Title: Heme transporter HRG1 (SLC48A1), Homo sapiens [Q6P1K1]

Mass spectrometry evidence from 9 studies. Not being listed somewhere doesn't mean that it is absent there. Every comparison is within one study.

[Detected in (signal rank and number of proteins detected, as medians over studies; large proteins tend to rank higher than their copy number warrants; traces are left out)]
- iPSC-derived macrophages; rank 6000 of 9100 (1 study)

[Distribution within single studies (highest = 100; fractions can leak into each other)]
- CCRF-SB cells 100, 697 cells 83, CCRF-CEM cells 20, MOLT-3 cells 19, down to P30-OHKUBO cells 10

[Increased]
- riboflavin-deficient vs 1 µM riboflavin medium, 96 h [human A375 melanoma cells]: 1.8× (n=5)
- riboflavin-deficient vs 1 µM riboflavin medium, 144 h [human A375 melanoma cells]: 2.3× (n=5)
- doxycycline-induced EWSR1-FLI1 knockdown vs untreated [human CHLA-10 Ewing sarcoma cells with doxycycline-inducible EWSR1-FLI1 shRNA]: 1.7× (n=3)
- MYLIP knockdown vs non-targeting control [lysosomes isolated by Lyso-IP from human K562 CRISPRi cells (total lysosomal extract)]: 1.7× (n=3)
- wild-type FLI1 overexpression vs empty vector [human MEG-01 megakaryoblastic cells]: quantified only in FLI1 WT (n=4)
- doxycycline-induced EWSR1-FLI1 knockdown vs untreated [human RD-ES Ewing sarcoma cells with doxycycline-inducible EWSR1-FLI1 shRNA]: 1.8× (n=3)
- TBXT-inhibiting DARPin D4 vs control DARPin E3_5, both with non-targeting sgRNA [human UM-Chor1 chordoma cells expressing Cas9]: 1.9× (n=3)
- TBXT-inhibiting DARPin D4 vs control DARPin E3_5, both with IGFBP3 knockout [human UM-Chor1 chordoma cells expressing Cas9]: 1.7× (n=3)

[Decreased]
- ATP6V1E1 knockdown vs non-targeting control [lysosomes isolated by Lyso-IP from human K562 CRISPRi cells (total lysosomal extract)]: 2.5× (n=3)
- imatinib-resistant ImR vs parental K562, both drug-free [human K562 chronic myeloid leukemia cells and their imatinib-resistant derivative ImR]: 1.6× (n=4)
- crenolanib plus HPI-1 combination vs DMSO control [human MOLM-14 acute myeloid leukemia cells]: 1.3× (n=3)